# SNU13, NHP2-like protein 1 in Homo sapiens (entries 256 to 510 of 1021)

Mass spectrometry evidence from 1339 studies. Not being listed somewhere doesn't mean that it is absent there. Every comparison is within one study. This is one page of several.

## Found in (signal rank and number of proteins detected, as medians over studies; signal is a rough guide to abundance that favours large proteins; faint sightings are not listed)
  neural stem cell spheroids  no. 510 of 2600 (1 study)
  adipose-derived stem cells  no. 560 of 3100 (1 study)
  Huh-7 Lunet cells  no. 520 of 2700 (1 study)
  liver metastasis  no. 840 of 7000 (1 study)
  iPSC-derived neural stem cells (Homo sapiens with Zika virus)  no. 390 of 1500 (1 study)
  Panc-1 cells  no. 750 of 5600 (8 studies, middle half 600 to 930)
  ECRF24 cells  no. 580 of 3300 (1 study)
  HEK293T cells (Homo sapiens with Human immunodeficiency virus 1)  no. 290 of 800 (1 study)
  HGEK-16 gingival keratinocytes (Homo sapiens with Aggregatibacter aphrophilus)  no. 590 of 3300 (1 study)
  frontal lobe  no. 560 of 3000 (1 study)
  A1847 cells  no. 680 of 4400 (1 study)
  Calu-3 cells  no. 880 of 7400 (2 studies, 760 to 1000)
  CHLA-266 cells  no. 540 of 2700 (1 study)
  MNT-1 cells  no. 780 of 5800 (2 studies, 700 to 860)
  CD34+ bone marrow cells  no. 660 of 4100 (1 study)
  LGG275 astrocytoma cells  no. 750 of 5300 (1 study)
  brain microvascular endothelial cells  no. 720 of 4900 (5 studies, 370 to 770)
  BLM cells  no. 900 of 7700 (1 study)
  peripheral blood AML blasts  no. 770 of 5500 (1 study)
  SKOV3-IP1 cells  no. 820 of 6300 (1 study)
  head and neck squamous cell carcinoma tumor  no. 990 of 9200 (1 study)
  RH36 cells  no. 680 of 4300 (1 study)
  Caki-1 cells  no. 550 of 2800 (2 studies, 520 to 590)
  PC-3 cells  no. 850 of 6400 (9 studies, middle half 730 to 1000)
  melanoma  no. 910 of 7300 (3 studies, 560 to 1900)
  acute myeloid leukemia cells  no. 700 of 4300 (1 study)
  22Rv1 cells  no. 760 of 5100 (9 studies, middle half 500 to 1400)
  JJN-3 cells  no. 990 of 8400 (1 study)
  HCT-15 cells  no. 830 of 5900 (2 studies, 240 to 1400)
  intracellular in epithelial cells (Pseudomonas aeruginosa with Homo sapiens)  no. 700 of 4200 (1 study)
  patient-derived glioblastoma cells  no. 690 of 4100 (1 study)
  T cells  no. 660 of 3700 (7 studies, 370 to 1800)
  SK-BR-3 cells  no. 810 of 5600 (3 studies, 520 to 2400)
  aortic endothelial cells  no. 850 of 6100 (2 studies, 340 to 1400)
  iPSC-derived cardiomyocyte differentiation culture  no. 720 of 4400 (1 study)
  HGEK-16 gingival keratinocytes (Homo sapiens with Aggregatibacter aphrophilus with Aggregatibacter actinomycetemcomitans)  no. 630 of 3300 (1 study)
  iPSC-derived neural stem cells (Homo sapiens with Dengue virus)  no. 420 of 1500 (1 study)
  HGEK-16 gingival keratinocytes  no. 610 of 3100 (1 study)
  metastatic pancreatic ductal adenocarcinoma tumor  no. 920 of 7000 (1 study)
  H1792 cells  no. 590 of 2900 (1 study)
  DKFZ-BT66 cells  no. 830 of 5700 (1 study)
  AML blasts  no. 840 of 5800 (2 studies, 710 to 960)
  PL-21 cells  no. 840 of 5700 (1 study)
  KMS-34 cells  no. 750 of 4700 (1 study)
  colon goblet cells  no. 910 of 6800 (1 study)
  cardiac organoids  no. 800 of 5200 (2 studies, 740 to 860)
  HBEC3-KT cells  no. 760 of 4600 (1 study)
  skin fibroblasts  no. 750 of 4500 (6 studies, 350 to 1400)
  iPSC-derived neural stem cells  no. 430 of 1500 (1 study)
  CD8+ CAR-T cells  no. 900 of 6400 (1 study)
  HUVEC  no. 890 of 6300 (6 studies, 320 to 1600)
  pheochromocytoma cells  no. 680 of 3600 (1 study)
  LN-229 cells  no. 610 of 2900 (1 study)
  cultured cancer cells  no. 1000 of 8300 (1 study)
  1321N1 cells  no. 1200 of 11000 (1 study)
  OCI cells  no. 610 of 2900 (1 study)
  skeletal muscle organoids  no. 340 of 920 (1 study)
  EGI-1 cells  no. 870 of 5800 (1 study)
  H1688 cells  no. 540 of 2200 (1 study)
  AsPC-1 cells  no. 730 of 4000 (3 studies, 500 to 1600)
  ERα-CALUX cells  no. 790 of 4700 (1 study)
  umbilical vein endothelial cells  no. 850 of 5400 (5 studies, 540 to 1500)
  THP-1 cells (Homo sapiens with Semliki Forest virus)  no. 810 of 4900 (1 study)
  hESC-derived organoids  no. 980 of 7200 (1 study)
  SK-HEP-1 cells  no. 700 of 3600 (1 study)
  MM6 cells  no. 900 of 5900 (1 study)
  ReN-derived astrocytes  no. 560 of 2300 (1 study)
  HT-1080 cells  no. 830 of 5000 (5 studies, 340 to 1200)
  triple-negative breast cancer cells  no. 560 of 2300 (1 study)
  WM-266-4 cells  no. 580 of 2500 (1 study)
  MCF7 cells  no. 760 of 4200 (33 studies, middle half 540 to 1000)
  thyroid gland  no. 750 of 4000 (3 studies, 740 to 1400)
  alveolar type 2 epithelial cells  no. 600 of 2600 (1 study)
  microglia  no. 1000 of 7200 (1 study)
  HaCaT cells  no. 560 of 2200 (10 studies, middle half 320 to 730)
  coronary artery endothelial cells  no. 750 of 3900 (4 studies, 450 to 1200)
  jejunal mucosa  no. 970 of 6400 (1 study)
  VL-17A cells  no. 940 of 6100 (1 study)
  iPSC-derived cardiomyocytes  no. 940 of 6000 (7 studies, 180 to 1500)
  PL45 cells  no. 600 of 2500 (1 study)
  HGEK-16 gingival keratinocytes (Homo sapiens with Aggregatibacter actinomycetemcomitans)  no. 700 of 3300 (1 study)
  BEAS-2B cells  no. 610 of 2500 (3 studies, 560 to 630)
  lentoid bodies  no. 1100 of 8700 (1 study)
  cortical plate  no. 620 of 2600 (1 study)
  SK-OV-3 cells  no. 720 of 3400 (6 studies, 330 to 1400)
  dermal fibroblasts  no. 930 of 5700 (8 studies, middle half 660 to 1400)
  SUIT-2 cells  no. 590 of 2300 (2 studies, 580 to 600)
  RPTEC/TERT1 cells  no. 710 of 3300 (2 studies, 580 to 840)
  U1 cells (Homo sapiens with Human immunodeficiency virus 1)  no. 990 of 6400 (1 study)
  ACH-3P cells  no. 630 of 2600 (1 study)
  U937 cells  no. 900 of 5400 (6 studies, 480 to 2200)
  ventricular zone  no. 630 of 2600 (1 study)
  bone marrow mesenchymal progenitor cells  no. 730 of 3500 (1 study)
  WaGa cells (Homo sapiens with Merkel cell polyomavirus)  no. 800 of 4200 (1 study)
  diffuse intrinsic pontine glioma cells  no. 630 of 2600 (1 study)
  Calu-3 cells (Homo sapiens with Severe acute respiratory syndrome coronavirus 2)  no. 1100 of 7400 (4 studies, 730 to 3200)
  Hep3B2.1-7 cells  no. 1000 of 6600 (1 study)
  KM12C cells  no. 1000 of 6800 (1 study)
  granulosa cells  no. 790 of 4000 (4 studies, 630 to 1100)
  adipose tissue mast cells  no. 680 of 3000 (1 study)
  jejunal enterocytes  no. 990 of 6200 (1 study)
  MO3.13 cells  no. 560 of 2000 (3 studies, 460 to 1300)
  ChiPS4 cells  no. 780 of 3900 (1 study)
  breast tumor  no. 770 of 3700 (6 studies, 160 to 1300)
  gastric tumor tissue immune cells  no. 510 of 1600 (1 study)
  OV81.2 cells  no. 1100 of 7200 (1 study)
  293T cells  no. 940 of 5400 (2 studies, 650 to 1200)
  COR-L24 cells  no. 1200 of 8500 (1 study)
  Ewing sarcoma xenograft tumors (Homo sapiens with Mus musculus)  no. 960 of 5600 (1 study)
  AC16 cells  no. 1000 of 6500 (2 studies, 570 to 1500)
  RPE1 cells  no. 790 of 3800 (4 studies, 720 to 1100)
  PeTa cells  no. 780 of 3700 (1 study)
  iPSC-derived midbrain dopaminergic neurons  no. 1100 of 6800 (2 studies, 260 to 1900)
  epidermis  no. 620 of 2300 (3 studies, 270 to 1500)
  MDA-MB-231 cells  no. 840 of 4100 (38 studies, middle half 510 to 1100)
  A431/CCKBR cells  no. 770 of 3500 (1 study)
  bone marrow  no. 810 of 3800 (2 studies, 280 to 1300)
  A549 cells  no. 1000 of 6200 (28 studies, middle half 690 to 1700)
  olfactory neuroepithelial cells  no. 710 of 2900 (1 study)
  786-O cells  no. 570 of 1900 (2 studies, 530 to 610)
  tonsil  no. 790 of 3600 (2 studies, 560 to 1000)
  pancreatic tumor epithelium  no. 740 of 3200 (1 study)
  MKL-1 cells (Homo sapiens with Merkel cell polyomavirus)  no. 830 of 3900 (1 study)
  BJ-5ta cells  no. 1100 of 6400 (1 study)
  iPSC-derived skeletal muscle cells  no. 450 of 1200 (1 study)
  Caki-2 cells  no. 610 of 2100 (2 studies, 600 to 610)
  LNCaP-abl cells  no. 580 of 1900 (1 study)
  neuroepithelial stem cells  no. 760 of 3200 (1 study)
  astrocytes  no. 850 of 4000 (3 studies, 660 to 970)
  SK-N-SH cells (Homo sapiens with Severe acute respiratory syndrome coronavirus 2)  no. 920 of 4600 (1 study)
  HK-2 cells (Homo sapiens with Severe acute respiratory syndrome coronavirus 2)  no. 890 of 4300 (1 study)
  skin mast cells  no. 730 of 2900 (1 study)
  pancreatic stellate cells  no. 880 of 4200 (1 study)
  neuroblastoma cells  no. 540 of 1600 (3 studies, 240 to 590)
  MDA-MB-468 cells  no. 940 of 4800 (4 studies, 700 to 2200)
  HFF-1 cells  no. 1000 of 5400 (3 studies, 690 to 1200)
  exocrine pancreas  no. 1000 of 5800 (2 studies, 900 to 1200)
  H1944 cells  no. 710 of 2700 (1 study)
  Mono-Mac-6 cells  no. 1100 of 6000 (1 study)
  OMM2.5 cells  no. 800 of 3400 (1 study)
  293T cells (Homo sapiens with Severe acute respiratory syndrome coronavirus 2)  no. 1200 of 7600 (1 study)
  iPSC-derived microglia  no. 930 of 4500 (2 studies, 810 to 1100)
  SF188 cells  no. 730 of 2800 (1 study)
  fibroblasts  no. 960 of 4700 (5 studies, 690 to 3500)
  HPAC cells  no. 680 of 2400 (3 studies, 550 to 1000)
  THP-1 cells (Homo sapiens with Mycobacterium marinum)  no. 770 of 3100 (1 study)
  A549 cells (Homo sapiens with Influenza A virus)  no. 1200 of 7100 (4 studies, 640 to 1300)
  monocyte-derived macrophages  no. 1100 of 5700 (7 studies, 260 to 2300)
  Ewing sarcoma cells  no. 1200 of 7300 (1 study)
  menstrual blood-derived mesenchymal stem cells  no. 510 of 1300 (1 study)
  Huh7 cells (Homo sapiens with Severe acute respiratory syndrome coronavirus 2)  no. 1100 of 5900 (2 studies, 870 to 1300)
  NALM-6 cells  no. 1300 of 8100 (1 study)
  enteroids  no. 1100 of 6300 (1 study)
  VCaP cells  no. 1100 of 6300 (2 studies, 1100 to 1200)
  mesenchymal stem cells  no. 1200 of 6800 (3 studies, 1100 to 2500)
  TT cells  no. 1300 of 8100 (1 study)
  bronchial epithelial cells  no. 880 of 3700 (3 studies, 740 to 1900)
  Caco-2 cells (Homo sapiens with Severe acute respiratory syndrome coronavirus 2)  no. 1000 of 5100 (4 studies, 710 to 1400)
  MKN cells  no. 680 of 2200 (1 study)
  PNT1A cells  no. 1100 of 5300 (1 study)
  ovarian clear cell carcinoma cells  no. 1100 of 6100 (1 study)
  LS1034 cells  no. 1300 of 7900 (1 study)
  Caco-2 cells  no. 1000 of 4900 (6 studies, 490 to 2300)
  Hs 578T cells  no. 1100 of 5500 (1 study)
  macrophages  no. 910 of 3900 (1 study)
  Hs 766T cells  no. 720 of 2400 (2 studies, 700 to 740)
  ascending colon  no. 700 of 2300 (1 study)
  ovarian carcinoma  no. 980 of 4400 (1 study)
  testicular peritubular cells  no. 750 of 2600 (2 studies, 660 to 840)
  skeletal muscle myotubes  no. 870 of 3400 (2 studies, 610 to 1100)
  myotubes  no. 900 of 3700 (2 studies, 490 to 1300)
  AC16 cells (Homo sapiens with Severe acute respiratory syndrome coronavirus 2)  no. 980 of 4400 (1 study)
  liver spheroids  no. 1100 of 5900 (1 study)
  pancreatic duct-like organoids  no. 970 of 4200 (1 study)
  H4 cells  no. 1100 of 5100 (1 study)
  NUGC cells  no. 710 of 2200 (1 study)
  choroid plexus organoids  no. 1200 of 6300 (1 study)
  adrenal gland  no. 1200 of 6300 (3 studies, 940 to 2900)
  pericytes (Homo sapiens with Human immunodeficiency virus 1 with Severe acute respiratory syndrome coronavirus 2)  no. 1200 of 6500 (1 study)
  A549 cells (Homo sapiens with Human adenovirus C serotype 5)  no. 1100 of 5600 (1 study)
  air-liquid interface bronchial epithelial cultures (Homo sapiens with Rhinovirus C)  no. 660 of 1900 (1 study)
  endometrium  no. 950 of 4000 (1 study)
  HPDE cells  no. 770 of 2500 (1 study)
  pericytes (Homo sapiens with Severe acute respiratory syndrome coronavirus 2)  no. 1200 of 6500 (1 study)
  epidermal keratinocytes  no. 890 of 3400 (2 studies, 870 to 900)
  Burkitt lymphoma tumor  no. 1100 of 4900 (1 study)
  differentiated neurons  no. 870 of 3200 (1 study)
  MRC-5 cells  no. 910 of 3500 (1 study)
  colorectal tumor  no. 980 of 4000 (5 studies, 470 to 1400)
  iPSC-derived macrophages  no. 1100 of 5300 (3 studies, 890 to 1500)
  CD8+ T cells  no. 750 of 2400 (4 studies, 580 to 900)
  KGN cells  no. 990 of 4100 (3 studies, 700 to 1100)
  bone marrow mesenchymal stromal cells  no. 1100 of 4800 (2 studies, 920 to 1200)
  breast cell lines  no. 760 of 2300 (1 study)
  B-ALL cells  no. 670 of 1800 (1 study)
  cortical neurons  no. 730 of 2200 (1 study)
  Capan-2 cells  no. 770 of 2400 (3 studies, 670 to 1300)
  lung tumor  no. 1100 of 4700 (5 studies, 710 to 1900)
  iPS cells  no. 970 of 3800 (4 studies, 720 to 1100)
  trophectoderm stem cells  no. 860 of 3000 (1 study)
  T24 cells  no. 1000 of 4400 (4 studies, 320 to 1900)
  peripheral blood mononuclear cells  no. 1200 of 5900 (5 studies, 300 to 2800)
  MDA-MB-436 cells  no. 640 of 1600 (1 study)
  SW480 and SW620 cells  no. 960 of 3700 (1 study)
  SeAx cells  no. 940 of 3500 (1 study)
  pancreatic islets  no. 1100 of 4700 (3 studies, 850 to 1100)
  epidermis of skin equivalent  no. 970 of 3700 (1 study)
  N/TERT keratinocytes  no. 1100 of 4700 (1 study)
  colon mucosa  no. 990 of 3700 (4 studies, 770 to 1700)
  oral squamous cell carcinoma  no. 1100 of 4600 (1 study)
  subcutaneous adipose tissue  no. 1100 of 4800 (2 studies)
  gingiva  no. 620 of 1400 (1 study)
  stratum corneum  no. 970 of 3500 (1 study)
  HPAF-II cells  no. 1000 of 3800 (2 studies, 700 to 1300)
  MCF7-TR cells  no. 580 of 1300 (1 study)
  BT-474 cells  no. 1300 of 5800 (4 studies, 580 to 2100)
  HSMM-C3 cells  no. 1100 of 4100 (1 study)
  keratinocytes  no. 1100 of 4200 (5 studies, 370 to 1900)
  pluripotent stem cell-derived neurons  no. 1100 of 4100 (1 study)
  pancreatic tumor  no. 1200 of 5100 (4 studies, 990 to 1800)
  RC-K8 cells  no. 1500 of 7800 (1 study)
  WPMY-1 cells  no. 920 of 3100 (1 study)
  MUTZ-3 cells  no. 1100 of 4200 (1 study)
  Huh1 cells  no. 1300 of 5900 (2 studies, 520 to 2000)
  tumor pericytes  no. 1300 of 5600 (1 study)
  aortic smooth muscle cells  no. 1200 of 5300 (1 study)
  paraganglioma  no. 1000 of 3500 (1 study)
  ileum  no. 1000 of 3500 (1 study)
  intestinal epithelial cell monolayers  no. 1300 of 5500 (1 study)
  iPSC-derived astrocytes  no. 1400 of 6800 (4 studies, 800 to 2200)
  osteosarcoma cells  no. 1400 of 7100 (1 study)
  BPH1 cells  no. 680 of 1600 (1 study)
  giant cell tumor of bone cells  no. 1400 of 7000 (1 study)
  VM-Cub-1 cells  no. 840 of 2400 (1 study)
  THP-1 macrophages  no. 1200 of 4800 (9 studies, middle half 560 to 1800)
  NT2-D1 cells  no. 1200 of 4800 (1 study)
  SNU-423 cells  no. 1400 of 6600 (1 study)
  A-498 cells  no. 1300 of 5300 (2 studies, 780 to 1800)
  OE33 cells  no. 1200 of 4600 (2 studies, 1000 to 1300)
  TIG-3 cells  no. 1400 of 6700 (1 study)
  gastric tumor tissue  no. 680 of 1500 (1 study)
  A549 cells (Homo sapiens with Severe acute respiratory syndrome coronavirus 2)  no. 1100 of 4100 (4 studies, 220 to 1400)
  pelvis  no. 1300 of 5400 (1 study)
  trophoblast stem cells  no. 1300 of 5200 (2 studies, 700 to 1800)
  esophagus  no. 1200 of 4600 (4 studies, 840 to 1600)
  C-28/I2 cells  no. 1100 of 3800 (1 study)
  C-33 A cells  no. 650 of 1400 (1 study)
  Huh7 cells (Homo sapiens with MERS coronavirus)  no. 1500 of 6900 (1 study)
  H226 cells  no. 990 of 3100 (1 study)
  LX-2 cells  no. 1500 of 7300 (2 studies, 1200 to 1900)
  lung  no. 1000 of 3200 (10 studies, middle half 760 to 1100)
  duodenum  no. 680 of 1500 (1 study)
  cartilage chondrocytes  no. 990 of 3100 (1 study)
  OKF6/TERT1 cells  no. 1200 of 4100 (1 study)
  SNU-C5 cells (Homo sapiens with Escherichia coli)  no. 1700 of 9100 (1 study)